**Homo sapiens STARD3 – StAR-related lipid transfer protein 3**

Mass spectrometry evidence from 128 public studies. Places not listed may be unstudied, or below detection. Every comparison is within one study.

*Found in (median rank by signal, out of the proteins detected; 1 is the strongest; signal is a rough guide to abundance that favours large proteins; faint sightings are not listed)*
• Calu-3 cells: #1300 of 7400 (2 studies, 980 to 1600)
• Calu-3 cells (Homo sapiens with Severe acute respiratory syndrome coronavirus 2): #1600 of 7400 (4 studies, 380 to 3200)
• OE33 cells: #1800 of 5500 (1 study)
• VCaP cells: #2500 of 7100 (1 study)
• Caco-2 cells: #2700 of 7400 (1 study)
• Caco-2 cells (Homo sapiens with Severe acute respiratory syndrome coronavirus 2): #2800 of 7400 (1 study)
• RCC4 cells: #2700 of 6300 (1 study)
• iPSC-derived macrophages: #3000 of 7200 (2 studies, 2700 to 3200)
• vertebra bone marrow: #2600 of 5400 (1 study)
• pelvis bone marrow: #2700 of 5500 (1 study)
• monocyte-derived macrophages: #2700 of 5500 (2 studies, 2000 to 3400)
• SK-OV-3 cells: #2400 of 3900 (2 studies, 1400 to 3300)
• microglia: #3200 of 7200 (1 study)
• D283 Med cells: #3800 of 9600 (1 study)
• monocyte-derived mature dendritic cells (Homo sapiens with Human alphaherpesvirus 2): #2600 of 3800 (1 study)
• MOLM-13 cells: #2600 of 3800 (1 study)
• mesenchymal stem cells: #3500 of 6800 (1 study)
• BT-474 cells: #3300 of 6100 (3 studies, 2400 to 3700)
• germinal vesicle oocytes: #3300 of 6000 (1 study)
• granulosa cells: #3000 of 4600 (1 study)
• blood neutrophils: #3200 of 5000 (1 study)
• COR-L24 cells: #4200 of 8500 (1 study)
• retinal pigment epithelium: #3900 of 7100 (1 study)
• T-REx-293 cells: #4400 of 8900 (1 study)
• vertebra: #3500 of 5700 (1 study)
• T cells: #3500 of 5400 (1 study)
• Flp-In T-REx 293 cells: #4400 of 8300 (1 study)
• AML cells: #3700 of 6000 (1 study)
• breast tumor: #4000 of 6700 (1 study)
• neutrophils: #3400 of 5000 (1 study)
• K562 cells: #4100 of 7200 (8 studies, middle half 3300 to 4800)
• induced pluripotent stem cells: #4300 of 7800 (3 studies)
• RKO cells: #3900 of 6300 (2 studies, 3600 to 4300)
• BT-549 cells: #4300 of 7200 (2 studies, 4100 to 4400)
• SKOV3-IP1 cells: #4000 of 6300 (1 study)
• iPSC-derived microglia: #4100 of 6700 (2 studies, 4100 to 4200)
• metastatic pancreatic ductal adenocarcinoma tumor: #4300 of 7000 (1 study)
• lung: #4600 of 7800 (2 studies, 2200 to 6900)
• CD8+ CAR-T cells: #4300 of 6400 (1 study)
• T47D cells: #4500 of 6900 (1 study)
• A549 cells: #4500 of 6900 (1 study)
• fibroblasts: #4800 of 7600 (1 study)
• cultured breast cell line: #4600 of 6900 (1 study)
• iPSC-derived cardiomyocytes: #5200 of 8600 (2 studies, 2800 to 7600)
• PC-3 cells: #5100 of 8300 (2 studies, 4100 to 6100)
• SH-SY5Y cells: #4900 of 7500 (1 study)
• HEK293 cells: #5400 of 8700 (5 studies, 4300 to 6400)
• Ewing sarcoma cells: #4900 of 7300 (1 study)
• MDA-MB-231 cells: #5200 of 8200 (2 studies, 4600 to 5900)
• N/TERT-1 keratinocytes: #4800 of 6900 (1 study)
• IMR-90 cells: #5000 of 7500 (1 study)
• iPSC-derived neural cells: #5300 of 8300 (1 study)
• MV4-11 cells: #5400 of 8400 (2 studies, 4400 to 6400)
• CD4+ T cells: #5200 of 7700 (1 study)
• cerebral organoids: #5200 of 7800 (1 study)
• HCT116 cells: #5700 of 9100 (2 studies, 4800 to 6600)
• BE(2)-C cells: #5200 of 7400 (1 study)
• MM.1S cells: #5500 of 8300 (1 study)
• induced neurons: #5700 of 8700 (2 studies, 5200 to 6100)
• NALM-6 cells: #5500 of 8100 (1 study)
• SK-MEL-28 cells: #6400 of 11000 (1 study)
• LNCaP cells: #5800 of 8800 (1 study)
• ARPE-19 cells: #5700 of 8300 (1 study)
• lentoid bodies: #5900 of 8700 (1 study)
• SW480 cells: #5900 of 8500 (1 study)
• trophectoderm-like cells: #6000 of 8600 (1 study)
• 1321N1 cells: #6700 of 11000 (1 study)
• LS180 cells: #6900 of 11000 (1 study)
• Huh7 cells: #7100 of 10000 (2 studies, 6800 to 7400)
• MDA-MB-468 cells: #7200 of 11000 (1 study)

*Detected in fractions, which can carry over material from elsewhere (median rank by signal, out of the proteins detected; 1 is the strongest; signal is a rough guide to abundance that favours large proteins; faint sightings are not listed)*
• K562 cells, lysosomes: #280 of 3700 (1 study)
• A549 cells, late endosomes (Homo sapiens with Influenza A virus): #470 of 7200 (1 study)
• A549 cells, early endosomes (Homo sapiens with Influenza A virus): #810 of 7400 (1 study)
• HEK293T cells, extracellular vesicles: #690 of 2500 (1 study)
• HEK293T cells, lysosomes: #720 of 2600 (1 study)
• NBL-S cells, plasma membrane: #1100 of 4800 (1 study)
• NB-EBC1 cells, plasma membrane: #1100 of 5000 (1 study)
• neuroblastoma xenograft, plasma membrane: #1100 of 4400 (1 study)
• foreskin fibroblasts, cytoplasm: #1300 of 5900 (1 study)
• NLF cells, plasma membrane: #1200 of 4300 (1 study)
• SK-N-AS cells, plasma membrane: #1200 of 4400 (1 study)
• SK-N-BE(2)-C cells, plasma membrane: #1400 of 4900 (1 study)

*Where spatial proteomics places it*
• Golgi apparatus, including endosome and lysosome: HCC827 cells, MCF7 cells, NCI-H322 cells, U251 cells
• lysosome: U2OS cells, HEK293 cells

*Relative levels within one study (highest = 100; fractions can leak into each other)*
• HCC1954 cells 100, SK-BR-3 cells 41, HCC1569 cells 18, BT-549 cells 16, down to HCC70 cells 12
• HCC1419 cells 100, BT-20 cells 16, HCC38 cells 14, T47D cells 13, down to MCF7 cells 10
• Kupffer cells 100, hepatic stellate cells 24, hepatocytes 12
• RPMI-7951 cells 100, SK-MEL-1 cells 42, G-361 cells 27, SK-MEL-3 cells 20, down to A375 cells 17
• TALL-104 cells 100, MHH-CALL-4 cells 97, COG-LL-394h cells 95, TMD5 cells 94, down to TANOUE cells 34
• COR-L24 cells 100, TT cells 14, KYSE-270 cells 9, SU.86.86 cells 6
• SK-BR-3 cells membranes 100, PNT2 cells membranes 9

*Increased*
• adrenal gland tissue from children; adrenocortical tumour vs normal adrenal tissue: 1.7-fold (n=32)
• human cerebral organoids derived from stem cells; day 70 vs day 0 of differentiation: 1.5-fold (n=4)
• normal human dermal fibroblasts cultured in vitro; conversion into adipocyte-like cells vs non-converted fibroblasts: 5.1-fold (n=6)
• human HEK293T cells; chronic heat stress 39 °C for 4 days vs 37 °C, wild type: 1.7-fold (n=3)
• H9 human embryonic stem cells differentiating into induced neurons by NGN2 induction; day 4 vs day 0 of neuronal differentiation: 1.5-fold (n=2)
• H9 human embryonic stem cells differentiating into induced neurons by NGN2 induction; day 6 vs day 0 of neuronal differentiation: 1.5-fold (n=2)
• H9 human embryonic stem cells differentiating into induced neurons by NGN2 induction; day 8 vs day 0 of neuronal differentiation: 1.6-fold (n=2)
• H9 human embryonic stem cells differentiating into induced neurons by NGN2 induction; day 10 vs day 0 of neuronal differentiation: 1.8-fold (n=2)
• H9 human embryonic stem cells differentiating into induced neurons by NGN2 induction; day 12 vs day 0 of neuronal differentiation: 1.8-fold (n=2)
• human Ff-I01 iPSCs differentiated into hepatocyte-like cells in 2D culture; day 7 of differentiation vs day 0 iPSCs: 1.5-fold (n=3)
• human Ff-I01 iPSCs differentiated into hepatocyte-like cells in 2D culture; day 9 of differentiation vs day 0 iPSCs: 1.5-fold (n=3)
• human Ff-I01 iPSCs differentiated into hepatocyte-like cells in 2D culture; day 11 of differentiation vs day 0 iPSCs: 1.7-fold (n=3)
• human Ff-I01 iPSCs differentiated into hepatocyte-like cells in 2D culture; day 13 of differentiation vs day 0 iPSCs: 2.5-fold (n=3); this study has 2 more such comparisons
• membrane proteins from human lung adenocarcinoma cell lines; CL1-5 cell line vs CL1-0 cell line: 2.5-fold (n=3)
• human MCF7 breast cancer cells; long-term estrogen-deprived (LTED) cells in their own estrogen-free medium vs parental cells in normal medium: 2.3-fold (n=3)
• human MCF7 breast cancer cells; long-term estrogen deprivation vs parental regular medium: 1.8-fold (n=3)
• human MOLM-14 acute myeloid leukemia cells; 100 nM crenolanib vs DMSO control: 1.4-fold (n=3)
• human PANC-1 pancreatic cancer cells; RMC-7977 (168 h) vs DMSO: quantified only in RASi 168 h (n=3)
• human ReNcell neural stem cells differentiated into neurons; day 3 vs day 0 of neuronal induction, 2D culture: 2.1-fold (n=2)
• human ReNcell neural stem cells differentiated into neurons; day 8 vs day 0 of neuronal induction, 2D culture: 2.1-fold (n=2)
• human ReNcell neural stem cells differentiated into neurons; day 18 vs day 0 of neuronal induction, 2D culture: 1.5-fold (n=2)
• human ReNcell neural stem cells differentiated into neurons; day 18 vs day 0 of neuronal induction, 3D culture: 1.4-fold (n=2)
• human SEM B-cell acute lymphoblastic leukemia cells carrying an auxin-inducible degron on CTCF; CTCF degradation by IAA (48 h) vs untreated: 1.6-fold (n=3)
• human SH-SY5Y neuroblastoma cells; differentiation for 10 days vs undifferentiated, wild type: 1.7-fold (n=3)
• PMA-differentiated human THP-1 macrophages vs human THP-1 cells; PMA-differentiated M0 macrophages vs undifferentiated THP-1 monocytes: 2.2-fold (n=3)

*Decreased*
• human A375 melanoma cells; CR-1-31-B (10 nM, 36 h) vs DMSO: 1.7-fold (n=4)
• human Calu-3 cells; SARS-CoV-2 infection (24 h) vs mock: 1.7-fold (n=3)
• induced hepatocytes differentiated from human iPSCs in culture vs human induced pluripotent stem cells; induced hepatocytes vs iPSCs, both control: 2.2-fold (n=5)
• human iPSC-derived cells carrying doxycycline-inducible NGN2, cultured feeder-free; day 7 of neuronal induction vs undifferentiated iPSCs: 1.7-fold (n=3)
• human iPSC-derived cells carrying doxycycline-inducible NGN2, cultured feeder-free; day 14 of neuronal induction vs undifferentiated iPSCs: 1.5-fold (n=3)
• human KOLF2.1J iPSCs differentiated into neurons in culture; day 3 of neuronal differentiation vs undifferentiated iPSCs: 1.7-fold (n=5)
• human K029A melanoma cells; chronic BRAF-inhibitor resistant vs parental, both DMSO-treated: 1.6-fold (n=3)
• lysosomes isolated by Lyso-IP from human K562 CRISPRi cells (total lysosomal extract); ATP6V1E1 knockdown vs non-targeting control: 2-fold (n=3)
• human NCI-H1944 lung adenocarcinoma cells; IFN-γ (24 h) vs no IFN-γ, both with negative control siRNA: 1.3-fold (n=3)
• human NCI-H1944 lung adenocarcinoma cells; IFN-γ (48 h) vs no IFN-γ, both with negative control siRNA: 1.6-fold (n=3)
• human NCI-H1944 lung adenocarcinoma cells; IFN-γ (24 h) vs no IFN-γ, both with PTP4A1 siRNA: 1.4-fold (n=3)
• human NCI-H1944 lung adenocarcinoma cells; IFN-γ (48 h) vs no IFN-γ, both with PTP4A1 siRNA: 1.6-fold (n=3)
• human OE33 oesophageal adenocarcinoma cells; radioresistant OE33R vs parental radiosensitive OE33P: 1.8-fold (n=4)
• human SH-SY5Y neuroblastoma cells; 3% FBS vs 10% FBS, both with retinoic acid for 6 days: quantified only in high RA d6 (n=3)

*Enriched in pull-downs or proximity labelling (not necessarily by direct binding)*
• PhastID proximity-labeling streptavidin pull-downs from human A549 cells; wild-type KRAS PhastID pull-down vs no-bait control: 14-fold (n=3)
• PhastID proximity-labeling streptavidin pull-downs from human A549 cells; KRAS G12D PhastID pull-down vs no-bait control: 12-fold (n=3)
• PhastID proximity-labeling streptavidin pull-downs from human A549 cells; KRAS G12V PhastID pull-down vs no-bait control: 8.1-fold (n=3)
• anti-FLAG pull-downs from human HaCaT keratinocytes expressing FLAG-tagged dengue virus envelope protein; wild-type envelope pull-down vs control pull-down: quantified only in HaCaT WT E (n=3)
• anti-FLAG pull-downs from human HaCaT keratinocytes expressing FLAG-tagged dengue virus envelope protein; E273T envelope pull-down vs control pull-down: quantified only in HaCaT E273T (n=3)
• Strep-Tactin pull-downs from human HEK293 Jump-In cells expressing Strep-HA tagged bait; SLC6A8 wild-type pull-down vs GFP alone: quantified only in SLC6A8 WT (n=2)
• streptavidin pull-downs of biotinylated proteins from human Flp-In T-REx 293 cells expressing TurboID fusions; TurboID-TMEM192 vs cytosolic TurboID-NES, both after starvation and replenishment: quantified only in TMEM192 replenished (n=3)
• lysosome immunoprecipitations from human 293T cells expressing tagged TMEM192; TMEM192-3xHA vs TMEM192-2xFLAG IP, in parental cells: quantified only in PAR HA LysoIP (n=4)
• lysosome immunoprecipitations from human 293T cells expressing tagged TMEM192; TMEM192-3xHA vs TMEM192-2xFLAG IP, in TECPR2 mutant cells: quantified only in MUT HA LysoIP (n=4)
• anti-FLAG pull-downs from human Huh7 cells expressing FLAG-tagged dengue virus envelope protein; wild-type envelope pull-down vs control pull-down: quantified only in Huh7 WT E (n=3)
• anti-FLAG pull-downs from human Huh7 cells expressing FLAG-tagged dengue virus envelope protein; E273T envelope pull-down vs control pull-down: quantified only in Huh7 E273T (n=3)
• streptavidin pull-downs with biotinylated monobodies from human K562 cell lysate; D-DAM21 pull-down vs L-DAM21 pull-down: quantified only in D-DAM21 (n=3)
• anti-FLAG pull-downs from human MDA-MB-231 cells; Flag-UBL3 pull-down vs Flag empty vector: quantified only in Flag-UBL3 (n=3)
• anti-FLAG pull-downs from human MDA-MB-231 cells; Flag-UBL3 pull-down vs Flag-UBL3 C113/114A mutant pull-down: quantified only in Flag-UBL3 (n=3)
• anti-galectin-9 immunoprecipitates from human monocyte-derived dendritic cells vs anti-IgG isotype control immunoprecipitates from human monocyte-derived dendritic cells; galectin-9 IP vs isotype IgG IP: quantified only in Gal9 IP (n=3)

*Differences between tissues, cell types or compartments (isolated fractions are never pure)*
• Homo sapiens A549 cells; late vs early endosomes, infected without amphotericin B: 2.2-fold higher (n=3)
• Homo sapiens; primary adipocytes vs stromal vascular fraction: 2.2-fold lower (n=7)
• Homo sapiens CD4+ T cells; membrane/organelle fraction vs cytosol, resting cells: 2.1-fold higher (n=3)
• cortical brain tissue of healthy adult humans; isolated cerebral vessels vs bulk cortical tissue: 15-fold higher (n=4)
• Homo sapiens foreskin fibroblasts; nuclear vs cytoplasmic fraction, mock-infected: 1.9-fold lower (n=3)
• extracellular vesicles from human MDA-MB-231 breast cancer cells; MoVes vs small EVs: 1.8-fold lower (n=3)
• Homo sapiens; skull vs pelvis: 3.2-fold higher (n=15)
• Homo sapiens; skull vs vertebra: 1.9-fold higher (n=15)
• Homo sapiens; whole adipose tissue vs stromal vascular fraction: 1.9-fold lower (n=7)